Transcriptional regulatory protein WalR (walR) in Bacillus subtilis

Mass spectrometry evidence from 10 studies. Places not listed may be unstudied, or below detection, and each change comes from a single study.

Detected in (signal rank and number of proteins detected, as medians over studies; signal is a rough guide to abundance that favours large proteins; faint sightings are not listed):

cultured cells [no. 400 of 1700 (6 studies, 260 to 750)]
pellicle biofilm [no. 550 of 2500 (1 study)]
spores and germinating cells [no. 490 of 1500 (1 study)]
spores [no. 620 of 1300 (1 study)]

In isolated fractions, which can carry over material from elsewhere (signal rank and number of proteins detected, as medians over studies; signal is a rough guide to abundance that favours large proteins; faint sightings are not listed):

cultured cells, culture medium [no. 270 of 1300 (1 study)]